Pyruvate/proton symporter BtsT (btsT) in Escherichia coli

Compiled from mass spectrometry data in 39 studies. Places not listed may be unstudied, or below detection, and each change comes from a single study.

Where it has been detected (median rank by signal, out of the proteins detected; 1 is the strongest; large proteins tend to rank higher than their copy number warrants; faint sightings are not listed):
- cultured cells — no. 610 of 1900 (30 studies, middle half 330 to 900)
- biofilm — no. 920 of 2100 (2 studies, 730 to 1100)
- cultured cells (Escherichia coli with Escherichia phage hildybeyeler) — no. 1200 of 2400 (1 study)
- cultured cells (Escherichia coli with Escherichia virus T7) — no. 1500 of 2700 (1 study)

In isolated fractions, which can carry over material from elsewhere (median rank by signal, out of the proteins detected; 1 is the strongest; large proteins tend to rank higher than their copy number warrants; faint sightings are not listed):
- cultured cells, membrane vesicles, gradient fraction 4 — no. 59 of 2000 (1 study)
- cultured cells, membrane vesicles, gradient fraction 3 — no. 56 of 1600 (1 study)
- cultured cells, Tris/SDS-soluble fraction — no. 38 of 650 (1 study)
- cultured cells, membrane vesicles, gradient fraction 5 — no. 69 of 2000 (1 study)
- cultured cells, membrane vesicles, gradient fraction 6 — no. 94 of 2000 (1 study)
- cultured cells, membrane vesicles, gradient fraction 2 — no. 64 of 760 (1 study)
- cultured cells, membranes — no. 140 of 2000 (1 study)
- cultured cells, Tris/Triton X-100-soluble fraction — no. 90 of 820 (1 study)
- cultured cells, membrane vesicles, gradient fraction 7 — no. 140 of 2000 (1 study)
- cultured cells, insoluble fraction — no. 140 of 1900 (1 study)
- cultured cells, membrane vesicles, gradient fraction 11 — no. 180 of 1900 (1 study)
- cultured cells, membrane vesicles, gradient fraction 8 — no. 230 of 2000 (1 study)
- cultured cells, inclusion bodies — no. 200 of 1100 (1 study)

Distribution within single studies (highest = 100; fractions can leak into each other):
- fractions of cultured cells: membrane vesicles, gradient fraction 4 100, membrane vesicles, gradient fraction 3 97, membrane vesicles, gradient fraction 5 79, membrane vesicles, gradient fraction 2 70, down to membrane vesicles 29
- fractions of cultured cells: Tris/SDS-soluble fraction 100, Tris/Triton X-100-soluble fraction 65

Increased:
- Escherichia coli BW25113 cells grown in M9 minimal medium | glucose plus casamino acids vs glucose only, wild type | quantified only in WT CAA (n=3)
- Escherichia coli BW25113 cells grown in M9 minimal medium | glucose plus casamino acids vs glucose only, argR deletion | quantified only in argR CAA (n=3)
- Escherichia coli cells grown in M9 minimal medium | glucose plus casamino acids vs glucose only, strain LY177 | quantified only in LY177 CAA (n=3)
- soluble fraction of E. coli delta metC cells grown in minimal medium to stationary phase | Resc4 expression vs natural metC expression | quantified only in Resc4 soluble (n=3)
- cultured Escherichia coli K-12 MG1655 cells grown in LB broth | lyophilized vs flash-frozen cell pellets before bead-beating | 2.7x (n=5)

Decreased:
- Escherichia coli ATCC 25922 grown to early stationary phase in Mueller-Hinton broth | nitroxoline-resistant mutant M1 vs wild type | 1.9x (n=4)
- Escherichia coli ATCC 25922 grown to early stationary phase in Mueller-Hinton broth | nitroxoline-resistant mutant M10 vs wild type | 2.4x (n=4)
- Escherichia coli K-12 MG1655 cultures | 5x rnpA49 amplification vs rnpA49 parent, both at 30 C | 1.6x (n=2)
- Escherichia coli BW25113 cells grown anaerobically in LB with nitrate | tusA deletion vs wild type | 1.8x (n=3)
- Escherichia coli K-12 MG1655 cultures in minimal medium | 0.45 mM glyphosate from start (chronic) vs vehicle control | 1.7x (n=3)
- Escherichia coli K-12 MG1655 cultures in minimal medium | 0.95 mM glyphosate from start (chronic) vs vehicle control | 4.3x (n=3)
- Escherichia coli K-12 MG1655 cultures in minimal medium | 0.95 mM glyphosate added at 4 h (acute) vs vehicle control | 2.4x (n=3)

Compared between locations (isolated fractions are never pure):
- Escherichia coli K-12 MG1655 cells grown in LB to early stationary phase | Tris/Triton X-100-soluble fraction vs Tris-soluble fraction | quantified only in Triton-soluble (n=3)
- Escherichia coli K-12 MG1655 cells grown in LB to early stationary phase | Tris/SDS-soluble fraction vs Tris-soluble fraction | quantified only in SDS-soluble (n=3)